Trpv4 (Transient receptor potential cation channel subfamily V member 4), Mus musculus [Q9EPK8]

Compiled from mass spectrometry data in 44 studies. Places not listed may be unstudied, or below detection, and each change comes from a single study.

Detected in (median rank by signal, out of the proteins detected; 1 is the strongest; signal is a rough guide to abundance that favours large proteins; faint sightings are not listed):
podocytes: rank 440 of 7400 (1 study)
NCU10K cells: rank 820 of 3600 (1 study)
LM3 cells: rank 1500 of 5800 (1 study)
brain endothelial cells: rank 1800 of 4900 (4 studies, 1200 to 2300)
mIMCD3 cells: rank 1900 of 5400 (1 study)
forebrain: rank 2700 of 7600 (1 study)
kidney tubules: rank 2600 of 6100 (2 studies, 2100 to 3100)
kidney: rank 2800 of 5700 (19 studies, middle half 2000 to 3000)
nucleus pulposus: rank 2500 of 4300 (1 study)
glomerulus: rank 3600 of 7200 (2 studies, 3200 to 4100)
liver: rank 5800 of 11000 (1 study)
brain: rank 6200 of 11000 (1 study)
glomeruli: rank 6000 of 9700 (1 study)
kidney glomerulus: rank 5900 of 8800 (1 study)

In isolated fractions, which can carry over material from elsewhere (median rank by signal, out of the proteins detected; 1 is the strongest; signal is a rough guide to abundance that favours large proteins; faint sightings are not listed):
kidney, integral membranes: rank 360 of 1700 (1 study)
liver, nuclear extract: rank 740 of 6500 (1 study)
dermal microvascular endothelial cells, extracellular vesicles: rank 640 of 3300 (1 study)
kidney, nuclear extract: rank 1800 of 7200 (1 study)

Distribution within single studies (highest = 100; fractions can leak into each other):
kidney 100, liver 21, brain 19
kidney 100, gonadal adipose tissue 19, subcutaneous white adipose tissue 19
paw skin 100, sciatic nerve 21
fractions of 4T1 cells: large extracellular vesicles 100, blebbisomes 90, motile vesicles 78, small extracellular vesicles 52, down to 2800 g pellet 48

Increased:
4 weeks vs 1 week of age — kidney of C57BL/6J mice — 1.9× (n=10)
liver-specific Lonp1 knockout vs wild type — liver of mice — quantified only in Lonp1 knockout (n=3)
tirapazamine-resistant subline (kept in 5 µM tirapazamine) vs parental line — mouse MH22a hepatoma cells — 1.6× (n=3)
zileuton vs vehicle gel, both with imiquimod — back skin of adult mice — 2× (n=6)
cligosiban vs vehicle gel, both with imiquimod — back skin of adult mice — 1.6× (n=6)

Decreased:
methyl beta-cyclodextrin (24 h) vs vehicle — membrane fraction of bone marrow cells from INR leukemic mice cultured ex vivo — 2× (n=3)
unilateral ureteral obstruction vs sham operation — kidney of adult mice — 3.1× (n=5)
imiquimod with vehicle gel vs vehicle gel only — back skin of adult mice — 2.3× (n=6)

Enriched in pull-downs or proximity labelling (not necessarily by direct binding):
BMAL1 pull-down vs IgG control, with benzonase — benzonase-treated chromatin immunoprecipitates from formaldehyde-crosslinked liver of C57BL/6N mice — quantified only in BMAL1 (n=4)

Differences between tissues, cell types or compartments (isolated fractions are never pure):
MoVes vs small EVs — extracellular vesicles from mouse 4T1 breast cancer cells — 1.7× higher (n=3)
isolated brain endothelial cells vs full brain tissue — Mus musculus — quantified only in Brain endothelial cells (n=4)
kidney vs brain — Mus musculus — 5.2× higher (n=2)
kidney vs liver, ZT4 — Mus musculus nuclear extract — 3.3× lower (n=3)
lung vs liver, ZT7 — Mus musculus nuclear extract — 2.9× lower (n=3)